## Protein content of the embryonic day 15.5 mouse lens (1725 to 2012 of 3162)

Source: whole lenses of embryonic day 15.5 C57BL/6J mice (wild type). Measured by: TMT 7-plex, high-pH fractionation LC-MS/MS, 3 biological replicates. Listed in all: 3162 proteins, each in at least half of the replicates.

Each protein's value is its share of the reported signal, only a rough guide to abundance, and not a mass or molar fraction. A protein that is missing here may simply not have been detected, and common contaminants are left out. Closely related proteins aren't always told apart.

| Rank | Gene | Accession | Protein name | Share (ppm) | Seen in |
| --- | --- | --- | --- | --- | --- |
| 1725 | Prpsap2 | Q8R574 | Phosphoribosyl pyrophosphate synthase-associated protein 2 | 18 | 3/3 |
| 1726 | Dhx36 | Q8VHK9 | ATP-dependent DNA/RNA helicase DHX36 | 18 | 3/3 |
| 1727 | Bax | Q07813 | Apoptosis regulator BAX | 18 | 3/3 |
| 1728 | Pin1 | Q9QUR7 | Peptidyl-prolyl cis-trans isomerase NIMA-interacting 1 | 18 | 3/3 |
| 1729 | Txnl4a | P83877 | Thioredoxin-like protein 4A | 18 | 3/3 |
| 1730 | Aacs | Q9D2R0 | Acetoacetyl-CoA synthetase | 17 | 3/3 |
| 1731 | Upp1 | P52624 | Uridine phosphorylase 1 | 17 | 3/3 |
| 1732 | Gna11/Gnaq | P21278 | Guanine nucleotide-binding protein subunit alpha-11 | 17 | 3/3 |
| 1733 | Ap3m1 | Q9JKC8 | AP-3 complex subunit mu-1 | 17 | 3/3 |
| 1734 | Pde4d | Q01063 | 3',5'-cyclic-AMP phosphodiesterase 4D | 17 | 3/3 |
| 1735 | Dync1i1 | O88485 | Cytoplasmic dynein 1 intermediate chain 1 | 17 | 3/3 |
| 1736 | Tomm20 | Q9DCC8 | Mitochondrial import receptor subunit TOM20 homolog | 17 | 3/3 |
| 1737 | Dlg1/Dlg4 | Q811D0 | Disks large homolog 1 | 17 | 3/3 |
| 1738 | Acaa1a | Q921H8 | 3-ketoacyl-CoA thiolase A, peroxisomal | 17 | 3/3 |
| 1739 | Map2k6 | P70236 | Dual specificity mitogen-activated protein kinase kinase 6 | 17 | 3/3 |
| 1740 | Gna13/Gna11/Gnaq | P27601 | Guanine nucleotide-binding protein subunit alpha-13 | 17 | 3/3 |
| 1741 | Usp7 | Q6A4J8 | Ubiquitin carboxyl-terminal hydrolase 7 | 17 | 3/3 |
| 1742 | Cpq | Q9WVJ3 | Carboxypeptidase Q | 17 | 3/3 |
| 1743 | Snrpc | Q62241 | U1 small nuclear ribonucleoprotein C | 17 | 3/3 |
| 1744 | Strn3 | Q9ERG2 | Striatin-3 | 17 | 3/3 |
| 1745 | Cdk4 | P30285 | Cyclin-dependent kinase 4 | 17 | 3/3 |
| 1746 | Kif2a | P28740 | Kinesin-like protein KIF2A | 17 | 3/3 |
| 1747 | Pcca | Q91ZA3 | Propionyl-CoA carboxylase alpha chain, mitochondrial | 17 | 3/3 |
| 1748 | Ppp2r2c/Ppp2r2a | Q8BG02 | Serine/threonine-protein phosphatase 2A 55 kDa regulatory subunit B gamma isoform | 17 | 2/3 |
| 1749 | Tmx4 | Q8C0L0 | Thioredoxin-related transmembrane protein 4 | 17 | 3/3 |
| 1750 | Gmpr2/Gmpr | Q99L27 | GMP reductase 2 | 17 | 3/3 |
| 1751 | Pfkm/Pfkl | P47857 | ATP-dependent 6-phosphofructokinase, muscle type | 17 | 2/3 |
| 1752 | Gnl1 | P36916 | Guanine nucleotide-binding protein-like 1 | 17 | 3/3 |
| 1753 | Pelo | Q80X73 | Protein pelota homolog | 17 | 3/3 |
| 1754 | Ssr1 | Q9CY50 | Translocon-associated protein subunit alpha | 17 | 3/3 |
| 1755 | Pds5b | Q4VA53 | Sister chromatid cohesion protein PDS5 homolog B | 17 | 3/3 |
| 1756 | Fkbp5 | Q64378 | Peptidyl-prolyl cis-trans isomerase FKBP5 | 17 | 3/3 |
| 1757 | Efhd2 | Q9D8Y0 | EF-hand domain-containing protein D2 | 17 | 3/3 |
| 1758 | Edc4 | Q3UJB9 | Enhancer of mRNA-decapping protein 4 | 17 | 3/3 |
| 1759 | Sec62 | Q8BU14 | Translocation protein SEC62 | 17 | 3/3 |
| 1760 | Q91WE4 | Q91WE4 | UPF0729 protein C18orf32 homolog | 17 | 2/3 |
| 1761 | Prpf40a | Q9R1C7 | Pre-mRNA-processing factor 40 homolog A | 17 | 3/3 |
| 1762 | Lamp1 | P11438 | Lysosome-associated membrane glycoprotein 1 | 17 | 3/3 |
| 1763 | Flii | Q9JJ28 | Protein flightless-1 homolog | 17 | 3/3 |
| 1764 | Scamp1 | Q8K021 | Secretory carrier-associated membrane protein 1 | 17 | 3/3 |
| 1765 | Emd | O08579 | Emerin | 17 | 3/3 |
| 1766 | Ap3d1 | O54774 | AP-3 complex subunit delta-1 | 17 | 3/3 |
| 1767 | Nop58 | Q6DFW4 | Nucleolar protein 58 | 17 | 3/3 |
| 1768 | Rbm39 | Q8VH51 | RNA-binding protein 39 | 17 | 3/3 |
| 1769 | Mvd | Q99JF5 | Diphosphomevalonate decarboxylase | 16 | 3/3 |
| 1770 | Rpe/Usp9x | Q8VEE0 | Ribulose-phosphate 3-epimerase | 16 | 3/3 |
| 1771 | Prxl2a | Q9CYH2 | Peroxiredoxin-like 2A | 16 | 3/3 |
| 1772 | Cpne1 | Q8C166 | Copine-1 | 16 | 3/3 |
| 1773 | Cetn2 | Q9R1K9 | Centrin-2 | 16 | 3/3 |
| 1774 | Naa35 | Q6PHQ8 | N-alpha-acetyltransferase 35, NatC auxiliary subunit | 16 | 3/3 |
| 1775 | Tial1 | P70318 | Nucleolysin TIAR | 16 | 3/3 |
| 1776 | Gale | Q8R059 | UDP-glucose 4-epimerase | 16 | 3/3 |
| 1777 | Pdcd6 | P12815 | Programmed cell death protein 6 | 16 | 3/3 |
| 1778 | Ubqln4/Ubqln1/Ubqln2 | Q99NB8 | Ubiquilin-4 | 16 | 3/3 |
| 1779 | Abhd4 | Q8VD66 | (Lyso)-N-acylphosphatidylethanolamine lipase | 16 | 3/3 |
| 1780 | Polr2b | Q8CFI7 | DNA-directed RNA polymerase II subunit RPB2 | 16 | 3/3 |
| 1781 | Iars2 | Q8BIJ6 | Isoleucine--tRNA ligase, mitochondrial | 16 | 3/3 |
| 1782 | Eif2b2 | Q99LD9 | Translation initiation factor eIF2B subunit beta | 16 | 3/3 |
| 1783 | Dnmt3a | O88508 | DNA (cytosine-5)-methyltransferase 3A | 16 | 3/3 |
| 1784 | Ralb/Rala | Q9JIW9 | Ras-related protein Ral-B | 16 | 2/3 |
| 1785 | Flnc | Q8VHX6 | Filamin-C | 16 | 3/3 |
| 1786 | Prepl | Q8C167 | Prolyl endopeptidase-like | 16 | 3/3 |
| 1787 | Elmo2 | Q8BHL5 | Engulfment and cell motility protein 2 | 16 | 3/3 |
| 1788 | Sympk | Q80X82 | Symplekin | 16 | 3/3 |
| 1789 | Ahsg | P29699 | Alpha-2-HS-glycoprotein | 16 | 3/3 |
| 1790 | Trnt1 | Q8K1J6 | CCA tRNA nucleotidyltransferase 1, mitochondrial | 16 | 3/3 |
| 1791 | Trmt112 | Q9DCG9 | Multifunctional methyltransferase subunit TRM112-like protein | 16 | 3/3 |
| 1792 | Rad21 | Q61550 | Double-strand-break repair protein rad21 homolog | 16 | 3/3 |
| 1793 | Tmem245 | B1AZA5 | Transmembrane protein 245 | 16 | 3/3 |
| 1794 | Ndufa2 | Q9CQ75 | NADH dehydrogenase [ubiquinone] 1 alpha subcomplex subunit 2 | 16 | 3/3 |
| 1795 | Get4 | Q9D1H7 | Golgi to ER traffic protein 4 homolog | 16 | 3/3 |
| 1796 | Mecr | Q9DCS3 | Enoyl-[acyl-carrier-protein] reductase, mitochondrial | 16 | 3/3 |
| 1797 | Selenof | Q9ERR7 | Selenoprotein F | 16 | 3/3 |
| 1798 | Msh6 | P54276 | DNA mismatch repair protein Msh6 | 16 | 3/3 |
| 1799 | Psph | Q99LS3 | Phosphoserine phosphatase | 16 | 3/3 |
| 1800 | Prkag2/Prkag1 | Q91WG5 | 5'-AMP-activated protein kinase subunit gamma-2 | 16 | 3/3 |
| 1801 | Hlcs | Q920N2 | Biotin--protein ligase | 16 | 3/3 |
| 1802 | Dnajb6/Dnajb2 | O54946 | DnaJ homolog subfamily B member 6 | 16 | 3/3 |
| 1803 | Nras/Kras | P08556 | GTPase NRas | 16 | 2/3 |
| 1804 | Dad1 | P61804 | Dolichyl-diphosphooligosaccharide--protein glycosyltransferase subunit DAD1 | 16 | 3/3 |
| 1805 | Ube2z | Q3UE37 | Ubiquitin-conjugating enzyme E2 Z | 16 | 3/3 |
| 1806 | Tmem30a | Q8VEK0 | Cell cycle control protein 50A | 16 | 3/3 |
| 1807 | Hnrnpul1 | Q8VDM6 | Heterogeneous nuclear ribonucleoprotein U-like protein 1 | 16 | 3/3 |
| 1808 | Praf2 | Q9JIG8 | PRA1 family protein 2 | 16 | 3/3 |
| 1809 | Creld2 | Q9CYA0 | Protein disulfide isomerase Creld2 | 16 | 3/3 |
| 1810 | Tdrkh | Q80VL1 | Tudor and KH domain-containing protein | 16 | 3/3 |
| 1811 | Acot7 | Q91V12 | Cytosolic acyl coenzyme A thioester hydrolase | 16 | 3/3 |
| 1812 | Ankrd17 | Q99NH0 | Ankyrin repeat domain-containing protein 17 | 16 | 3/3 |
| 1813 | Tox4 | Q8BU11 | TOX high mobility group box family member 4 | 16 | 3/3 |
| 1814 | Cyfip2 | Q5SQX6 | Cytoplasmic FMR1-interacting protein 2 | 16 | 3/3 |
| 1815 | Cask | O70589 | Peripheral plasma membrane protein CASK | 16 | 3/3 |
| 1816 | Pcbd2 | Q9CZL5 | Pterin-4-alpha-carbinolamine dehydratase 2 | 16 | 3/3 |
| 1817 | Bcat1 | P24288 | Branched-chain-amino-acid aminotransferase, cytosolic | 16 | 3/3 |
| 1818 | Csad | Q9DBE0 | Cysteine sulfinic acid decarboxylase | 16 | 3/3 |
| 1819 | Pam16 | Q9CQV1 | Mitochondrial import inner membrane translocase subunit TIM16 | 15 | 2/3 |
| 1820 | Farp1 | F8VPU2 | FERM, ARHGEF and pleckstrin domain-containing protein 1 | 15 | 3/3 |
| 1821 | Gak | Q99KY4 | Cyclin-G-associated kinase | 15 | 3/3 |
| 1822 | Ube4b | Q9ES00 | Ubiquitin conjugation factor E4 B | 15 | 3/3 |
| 1823 | Tbc1d17 | Q8BYH7 | TBC1 domain family member 17 | 15 | 3/3 |
| 1824 | Dctn5 | Q9QZB9 | Dynactin subunit 5 | 15 | 3/3 |
| 1825 | Pds5a/Pds5b | Q6A026 | Sister chromatid cohesion protein PDS5 homolog A | 15 | 3/3 |
| 1826 | Zpr1 | Q62384 | Zinc finger protein ZPR1 | 15 | 3/3 |
| 1827 | Tsfm | Q9CZR8 | Elongation factor Ts, mitochondrial | 15 | 3/3 |
| 1828 | Rock1 | P70335 | Rho-associated protein kinase 1 | 15 | 3/3 |
| 1829 | Daam1 | Q8BPM0 | Disheveled-associated activator of morphogenesis 1 | 15 | 3/3 |
| 1830 | Chmp1a | Q921W0 | Charged multivesicular body protein 1a | 15 | 2/3 |
| 1831 | Morf4l1 | P60762 | Mortality factor 4-like protein 1 | 15 | 3/3 |
| 1832 | Cdc16 | Q8R349 | Cell division cycle protein 16 homolog | 15 | 3/3 |
| 1833 | Slc7a2 | P18581 | Cationic amino acid transporter 2 | 15 | 3/3 |
| 1834 | Dhrs4 | Q99LB2 | Dehydrogenase/reductase SDR family member 4 | 15 | 3/3 |
| 1835 | Luc7l3 | Q5SUF2 | Luc7-like protein 3 | 15 | 3/3 |
| 1836 | Rwdd4 | Q9CPR1 | RWD domain-containing protein 4 | 15 | 3/3 |
| 1837 | Mpi | Q924M7 | Mannose-6-phosphate isomerase | 15 | 3/3 |
| 1838 | Sgpl1 | Q8R0X7 | Sphingosine-1-phosphate lyase 1 | 15 | 3/3 |
| 1839 | Snap91/Picalm | Q61548 | Clathrin coat assembly protein AP180 | 15 | 3/3 |
| 1840 | Adpgk | Q8VDL4 | ADP-dependent glucokinase | 15 | 3/3 |
| 1841 | Gmppb | Q8BTZ7 | Mannose-1-phosphate guanylyltransferase catalytic subunit beta | 15 | 3/3 |
| 1842 | Ctnnbl1 | Q9CWL8 | Beta-catenin-like protein 1 | 15 | 3/3 |
| 1843 | Tiprl | Q8BH58 | TIP41-like protein | 15 | 3/3 |
| 1844 | Ltn1 | Q6A009 | E3 ubiquitin-protein ligase listerin | 15 | 3/3 |
| 1845 | Kdsr | Q6GV12 | 3-ketodihydrosphingosine reductase | 15 | 3/3 |
| 1846 | Stxbp1 | O08599 | Syntaxin-binding protein 1 | 15 | 3/3 |
| 1847 | Apool | Q78IK4 | MICOS complex subunit Mic27 | 15 | 2/3 |
| 1848 | Hsdl2 | Q2TPA8 | Hydroxysteroid dehydrogenase-like protein 2 | 15 | 3/3 |
| 1849 | Fen1 | P39749 | Flap endonuclease 1 | 15 | 3/3 |
| 1850 | S100a10 | P08207 | Protein S100-A10 | 15 | 3/3 |
| 1851 | Ncln | Q8VCM8 | BOS complex subunit NCLN | 15 | 3/3 |
| 1852 | Flot2 | Q60634 | Flotillin-2 | 15 | 3/3 |
| 1853 | Timm50 | Q9D880 | Mitochondrial import inner membrane translocase subunit TIM50 | 15 | 3/3 |
| 1854 | Fto | Q8BGW1 | Alpha-ketoglutarate-dependent dioxygenase FTO | 15 | 3/3 |
| 1855 | Kdm1a | Q6ZQ88 | Lysine-specific histone demethylase 1A | 15 | 3/3 |
| 1856 | Chmp2b | Q8BJF9 | Charged multivesicular body protein 2b | 15 | 3/3 |
| 1857 | Serpinb6 | Q60854 | Serpin B6 | 15 | 3/3 |
| 1858 | Dtd1 | Q9DD18 | D-aminoacyl-tRNA deacylase 1 | 14 | 3/3 |
| 1859 | Lbr | Q3U9G9 | Delta(14)-sterol reductase LBR | 14 | 3/3 |
| 1860 | Kifap3/Gspt1 | P70188 | Kinesin-associated protein 3 | 14 | 3/3 |
| 1861 | Acyp2 | P56375 | Acylphosphatase-2 | 14 | 3/3 |
| 1862 | Mdk | P12025 | Midkine | 14 | 3/3 |
| 1863 | Vps26a/Vps26b | P40336 | Vacuolar protein sorting-associated protein 26A | 14 | 3/3 |
| 1864 | Ppp6r3 | Q922D4 | Serine/threonine-protein phosphatase 6 regulatory subunit 3 | 14 | 3/3 |
| 1865 | Grwd1 | Q810D6 | Glutamate-rich WD repeat-containing protein 1 | 14 | 3/3 |
| 1866 | Gstm7 | Q80W21 | Glutathione S-transferase Mu 7 | 14 | 3/3 |
| 1867 | Gnao1 | P18872 | Guanine nucleotide-binding protein G(o) subunit alpha | 14 | 3/3 |
| 1868 | Rbm12/Sptan1 | Q8R4X3 | RNA-binding protein 12 | 14 | 3/3 |
| 1869 | Atp13a1 | Q9EPE9 | Endoplasmic reticulum transmembrane helix translocase | 14 | 3/3 |
| 1870 | Psmg1 | Q9JK23 | Proteasome assembly chaperone 1 | 14 | 3/3 |
| 1871 | Hspa13 | Q8BM72 | Heat shock 70 kDa protein 13 | 14 | 3/3 |
| 1872 | Smarca5 | Q91ZW3 | SWI/SNF-related matrix-associated actin-dependent regulator of chromatin subfamily A member 5 | 14 | 3/3 |
| 1873 | Golga4 | Q91VW5 | Golgin subfamily A member 4 | 14 | 3/3 |
| 1874 | Dnajc24 | Q91ZF0 | DnaJ homolog subfamily C member 24 | 14 | 3/3 |
| 1875 | Golph3 | Q9CRA5 | Golgi phosphoprotein 3 | 14 | 3/3 |
| 1876 | Ptpn23 | Q6PB44 | Tyrosine-protein phosphatase non-receptor type 23 | 14 | 3/3 |
| 1877 | Necap1 | Q9CR95 | Adaptin ear-binding coat-associated protein 1 | 14 | 3/3 |
| 1878 | Fam162a | Q9D6U8 | Protein FAM162A | 14 | 3/3 |
| 1879 | Npepl1 | Q6NSR8 | Probable aminopeptidase NPEPL1 | 14 | 3/3 |
| 1880 | Lsamp | Q8BLK3 | Limbic system-associated membrane protein | 14 | 3/3 |
| 1881 | Phf5a | P83870 | PHD finger-like domain-containing protein 5A | 14 | 3/3 |
| 1882 | Mia2 | Q91ZV0 | Melanoma inhibitory activity protein 2 | 14 | 3/3 |
| 1883 | Nit1 | Q8VDK1 | Deaminated glutathione amidase | 14 | 3/3 |
| 1884 | Psmd10 | Q9Z2X2 | 26S proteasome non-ATPase regulatory subunit 10 | 14 | 3/3 |
| 1885 | Mrpl12 | Q9DB15 | Large ribosomal subunit protein bL12m | 14 | 3/3 |
| 1886 | Sf3b6 | P59708 | Splicing factor 3B subunit 6 | 14 | 3/3 |
| 1887 | Prkcd | P28867 | Protein kinase C delta type | 14 | 3/3 |
| 1888 | Nelfb | Q8C4Y3 | Negative elongation factor B | 14 | 3/3 |
| 1889 | Ctsl | P06797 | Procathepsin L | 14 | 2/3 |
| 1890 | Gtf2a2 | Q80ZM7 | Transcription initiation factor IIA subunit 2 | 14 | 3/3 |
| 1891 | Irf3 | P70671 | Interferon regulatory factor 3 | 14 | 3/3 |
| 1892 | Ado | Q6PDY2 | 2-aminoethanethiol dioxygenase | 14 | 3/3 |
| 1893 | Ndufa10 | Q99LC3 | NADH dehydrogenase [ubiquinone] 1 alpha subcomplex subunit 10, mitochondrial | 14 | 3/3 |
| 1894 | Bcas2 | Q9D287 | Pre-mRNA-splicing factor SPF27 | 14 | 3/3 |
| 1895 | Pcyox1l | Q8C7K6 | Prenylcysteine oxidase 1-like | 14 | 3/3 |
| 1896 | Vps45 | P97390 | Vacuolar protein sorting-associated protein 45 | 14 | 3/3 |
| 1897 | Arih1 | Q9Z1K5 | E3 ubiquitin-protein ligase ARIH1 | 14 | 3/3 |
| 1898 | Mix23 | Q8R3Q6 | Protein MIX23 | 14 | 2/3 |
| 1899 | Tm9sf2 | P58021 | Transmembrane 9 superfamily member 2 | 14 | 3/3 |
| 1900 | Scrn2 | Q8VCA8 | Secernin-2 | 14 | 3/3 |
| 1901 | Ssx2ip | Q8VC66 | Afadin- and alpha-actinin-binding protein | 14 | 3/3 |
| 1902 | Gmpr | Q9DCZ1 | GMP reductase 1 | 13 | 3/3 |
| 1903 | Fbxo22 | Q78JE5 | F-box only protein 22 | 13 | 3/3 |
| 1904 | Ranbp3 | Q9CT10 | Ran-binding protein 3 | 13 | 3/3 |
| 1905 | Gmds | Q8K0C9 | GDP-mannose 4,6 dehydratase | 13 | 3/3 |
| 1906 | Rprd1b | Q9CSU0 | Regulation of nuclear pre-mRNA domain-containing protein 1B | 13 | 3/3 |
| 1907 | Lsm14a | Q8K2F8 | Protein LSM14 homolog A | 13 | 3/3 |
| 1908 | Fxr2 | Q9WVR4 | RNA-binding protein FXR2 | 13 | 3/3 |
| 1909 | Ppp4r3a/Ppp4r3b | Q6P2K6 | Serine/threonine-protein phosphatase 4 regulatory subunit 3A | 13 | 3/3 |
| 1910 | Spg21 | Q9CQC8 | Maspardin | 13 | 3/3 |
| 1911 | Sap18 | O55128 | Histone deacetylase complex subunit SAP18 | 13 | 3/3 |
| 1912 | Tmem40 | Q4FJU9 | Transmembrane protein 40 | 13 | 3/3 |
| 1913 | Ppip5k2 | Q6ZQB6 | Inositol hexakisphosphate and diphosphoinositol-pentakisphosphate kinase 2 | 13 | 3/3 |
| 1914 | Itgb5 | O70309 | Integrin beta-5 | 13 | 3/3 |
| 1915 | Yme1l1 | O88967 | ATP-dependent zinc metalloprotease YME1L1 | 13 | 3/3 |
| 1916 | Srrm1/Usp24 | Q52KI8 | Serine/arginine repetitive matrix protein 1 | 13 | 3/3 |
| 1917 | Hibadh | Q99L13 | 3-hydroxyisobutyrate dehydrogenase, mitochondrial | 13 | 3/3 |
| 1918 | Ap3s1 | Q9DCR2 | AP-3 complex subunit sigma-1 | 13 | 3/3 |
| 1919 | Acbd3 | Q8BMP6 | Golgi resident protein GCP60 | 13 | 3/3 |
| 1920 | Map4k5 | Q8BPM2 | Mitogen-activated protein kinase kinase kinase kinase 5 | 13 | 3/3 |
| 1921 | Ccdc47 | Q9D024 | PAT complex subunit CCDC47 | 13 | 3/3 |
| 1922 | Ech1 | O35459 | Delta(3,5)-Delta(2,4)-dienoyl-CoA isomerase, mitochondrial | 13 | 3/3 |
| 1923 | Fahd1 | Q8R0F8 | Oxaloacetate tautomerase FAHD1, mitochondrial | 13 | 3/3 |
| 1924 | Rbm17 | Q8JZX4 | Splicing factor 45 | 13 | 3/3 |
| 1925 | Acadvl | P50544 | Very long-chain specific acyl-CoA dehydrogenase, mitochondrial | 13 | 3/3 |
| 1926 | Zfr | O88532 | Zinc finger RNA-binding protein | 13 | 3/3 |
| 1927 | Ddrgk1 | Q80WW9 | DDRGK domain-containing protein 1 | 13 | 3/3 |
| 1928 | U2af1 | Q9D883 | Splicing factor U2AF 35 kDa subunit | 13 | 3/3 |
| 1929 | Cstf3 | Q99LI7 | Cleavage stimulation factor subunit 3 | 13 | 3/3 |
| 1930 | Ncstn | P57716 | Nicastrin | 13 | 3/3 |
| 1931 | Ndufa5 | Q9CPP6 | NADH dehydrogenase [ubiquinone] 1 alpha subcomplex subunit 5 | 13 | 3/3 |
| 1932 | Stxbp3 | Q60770 | Syntaxin-binding protein 3 | 13 | 3/3 |
| 1933 | Dazap1 | Q9JII5 | DAZ-associated protein 1 | 13 | 3/3 |
| 1934 | Arglu1 | Q3UL36 | Arginine and glutamate-rich protein 1 | 13 | 3/3 |
| 1935 | Mcfd2 | Q8K5B2 | Multiple coagulation factor deficiency protein 2 homolog | 13 | 3/3 |
| 1936 | Znf638 | Q61464 | Zinc finger protein 638 | 13 | 3/3 |
| 1937 | Eps15 | P42567 | Epidermal growth factor receptor substrate 15 | 13 | 3/3 |
| 1938 | Pacsin3 | Q99JB8 | Protein kinase C and casein kinase II substrate protein 3 | 13 | 3/3 |
| 1939 | Gja3 | Q64448 | Gap junction alpha-3 protein | 13 | 3/3 |
| 1940 | Mtmr3 | Q8K296 | Phosphatidylinositol-3,5-bisphosphate 3-phosphatase MTMR3 | 13 | 3/3 |
| 1941 | Zyx | Q62523 | Zyxin | 13 | 3/3 |
| 1942 | Ptpra | P18052 | Receptor-type tyrosine-protein phosphatase alpha | 13 | 3/3 |
| 1943 | Emc8 | O70378 | ER membrane protein complex subunit 8 | 13 | 3/3 |
| 1944 | Babam1 | Q3UI43 | BRISC and BRCA1-A complex member 1 | 13 | 3/3 |
| 1945 | Cul4b | A2A432 | Cullin-4B | 13 | 3/3 |
| 1946 | Ddi2 | A2ADY9 | Protein DDI1 homolog 2 | 13 | 3/3 |
| 1947 | Ppm1a | P49443 | Protein phosphatase 1A | 13 | 3/3 |
| 1948 | Mark3/Mark2 | Q03141 | MAP/microtubule affinity-regulating kinase 3 | 13 | 3/3 |
| 1949 | Nemf/Cst3 | Q8CCP0 | Ribosome quality control complex subunit NEMF | 13 | 3/3 |
| 1950 | Bri3bp | Q8BXV2 | BRI3-binding protein | 13 | 3/3 |
| 1951 | FAM120A | Q6A0A9 | Constitutive coactivator of PPAR-gamma-like protein 1 | 13 | 3/3 |
| 1952 | Yap1 | P46938 | Transcriptional coactivator YAP1 | 13 | 3/3 |
| 1953 | Serpina1a/Serpina1b/Serpina1e | P07758 | Alpha-1-antitrypsin 1-1 | 13 | 3/3 |
| 1954 | Ttc27 | Q8CD92 | Tetratricopeptide repeat protein 27 | 12 | 3/3 |
| 1955 | Vps28 | Q9D1C8 | Vacuolar protein sorting-associated protein 28 homolog | 12 | 3/3 |
| 1956 | Fdft1 | P53798 | Squalene synthase | 12 | 3/3 |
| 1957 | Washc5 | Q8C2E7 | WASH complex subunit 5 | 12 | 3/3 |
| 1958 | Bccip | Q9CWI3 | BRCA2 and CDKN1A-interacting protein | 12 | 3/3 |
| 1959 | Isoc1 | Q91V64 | Isochorismatase domain-containing protein 1 | 12 | 3/3 |
| 1960 | Lig3 | P97386 | DNA ligase 3 | 12 | 3/3 |
| 1961 | Nsdhl | Q9R1J0 | Sterol-4-alpha-carboxylate 3-dehydrogenase, decarboxylating | 12 | 3/3 |
| 1962 | Lsm4 | Q9QXA5 | U6 snRNA-associated Sm-like protein LSm4 | 12 | 3/3 |
| 1963 | Stoml2 | Q99JB2 | Stomatin-like protein 2, mitochondrial | 12 | 3/3 |
| 1964 | Pgm2 | Q7TSV4 | Phosphopentomutase | 12 | 3/3 |
| 1965 | Gbe1 | Q9D6Y9 | 1,4-alpha-glucan-branching enzyme | 12 | 3/3 |
| 1966 | Mtch1 | Q791T5 | Mitochondrial carrier homolog 1 | 12 | 3/3 |
| 1967 | RtcA | Q9D7H3 | RNA 3'-terminal phosphate cyclase | 12 | 3/3 |
| 1968 | Ndufs6 | P52503 | NADH dehydrogenase [ubiquinone] iron-sulfur protein 6, mitochondrial | 12 | 3/3 |
| 1969 | Sord | Q64442 | Sorbitol dehydrogenase | 12 | 3/3 |
| 1970 | Usp15 | Q8R5H1 | Ubiquitin carboxyl-terminal hydrolase 15 | 12 | 3/3 |
| 1971 | Kpna2 | P52293 | Importin subunit alpha-1 | 12 | 3/3 |
| 1972 | Plod1 | Q9R0E2 | Procollagen-lysine,2-oxoglutarate 5-dioxygenase 1 | 12 | 3/3 |
| 1973 | Mob4 | Q6PEB6 | MOB-like protein phocein | 12 | 3/3 |
| 1974 | Ddah1 | Q9CWS0 | N(G),N(G)-dimethylarginine dimethylaminohydrolase 1 | 12 | 3/3 |
| 1975 | Ndufa11 | Q9D8B4 | NADH dehydrogenase [ubiquinone] 1 alpha subcomplex subunit 11 | 12 | 3/3 |
| 1976 | Tsc2 | Q61037 | Tuberin | 12 | 3/3 |
| 1977 | Dmtn | Q9WV69 | Dematin | 12 | 3/3 |
| 1978 | Ak3 | Q9WTP7 | GTP:AMP phosphotransferase AK3, mitochondrial | 12 | 3/3 |
| 1979 | Dera | Q91YP3 | Deoxyribose-phosphate aldolase | 12 | 3/3 |
| 1980 | Prrc2a | Q7TSC1 | Protein PRRC2A | 12 | 3/3 |
| 1981 | Lrrfip1 | Q3UZ39 | Leucine-rich repeat flightless-interacting protein 1 | 12 | 3/3 |
| 1982 | Tpm1 | P58771 | Tropomyosin alpha-1 chain | 12 | 3/3 |
| 1983 | Dpysl5 | Q9EQF6 | Dihydropyrimidinase-related protein 5 | 12 | 3/3 |
| 1984 | Arl2bp | Q9D385 | ADP-ribosylation factor-like protein 2-binding protein | 12 | 3/3 |
| 1985 | Ndufa7 | Q9Z1P6 | NADH dehydrogenase [ubiquinone] 1 alpha subcomplex subunit 7 | 12 | 3/3 |
| 1986 | Pabpn1 | Q8CCS6 | Polyadenylate-binding protein 2 | 12 | 3/3 |
| 1987 | Vasp | P70460 | Vasodilator-stimulated phosphoprotein | 12 | 3/3 |
| 1988 | Rnmt | Q9D0L8 | mRNA cap guanine-N(7) methyltransferase | 12 | 3/3 |
| 1989 | Reep2 | Q8VCD6 | Receptor expression-enhancing protein 2 | 12 | 3/3 |
| 1990 | Klc2 | O88448 | Kinesin light chain 2 | 12 | 3/3 |
| 1991 | Lyar | Q08288 | Cell growth-regulating nucleolar protein | 12 | 3/3 |
| 1992 | Snrnp40 | Q6PE01 | U5 small nuclear ribonucleoprotein 40 kDa protein | 12 | 3/3 |
| 1993 | Creld1 | Q91XD7 | Protein disulfide isomerase Creld1 | 12 | 3/3 |
| 1994 | Slc1a4 | O35874 | Neutral amino acid transporter A | 12 | 3/3 |
| 1995 | Nup133 | Q8R0G9 | Nuclear pore complex protein Nup133 | 12 | 3/3 |
| 1996 | Mta2 | Q9R190 | Metastasis-associated protein MTA2 | 12 | 3/3 |
| 1997 | Cmas | Q99KK2 | N-acylneuraminate cytidylyltransferase | 12 | 3/3 |
| 1998 | Ahcyl2 | Q68FL4 | Putative adenosylhomocysteinase 3 | 12 | 2/3 |
| 1999 | Dock7 | Q8R1A4 | Dedicator of cytokinesis protein 7 | 12 | 3/3 |
| 2000 | Qrich1 | Q3UA37 | Transcriptional regulator QRICH1 | 12 | 3/3 |
| 2001 | Psme3ip1 | Q91WE2 | PSME3-interacting protein | 12 | 3/3 |
| 2002 | Man2c1 | Q91W89 | Alpha-mannosidase 2C1 | 12 | 3/3 |
| 2003 | Nbea | Q9EPN1 | Neurobeachin | 11 | 3/3 |
| 2004 | Carm1 | Q9WVG6 | Histone-arginine methyltransferase CARM1 | 11 | 3/3 |
| 2005 | Mapk8ip3 | Q9ESN9 | C-Jun-amino-terminal kinase-interacting protein 3 | 11 | 3/3 |
| 2006 | Mms19 | Q9D071 | MMS19 nucleotide excision repair protein homolog | 11 | 3/3 |
| 2007 | Flad1 | Q8R123 | FAD synthase | 11 | 3/3 |
| 2008 | Sec11a | Q9R0P6 | Signal peptidase complex catalytic subunit SEC11A | 11 | 3/3 |
| 2009 | Polr2a | P08775 | DNA-directed RNA polymerase II subunit RPB1 | 11 | 3/3 |
| 2010 | Cpsf3 | Q9QXK7 | Cleavage and polyadenylation specificity factor subunit 3 | 11 | 3/3 |
| 2011 | Hmgcl | P38060 | Hydroxymethylglutaryl-CoA lyase, mitochondrial | 11 | 3/3 |
| 2012 | Cyb5a | P56395 | Cytochrome b5 | 11 | 3/3 |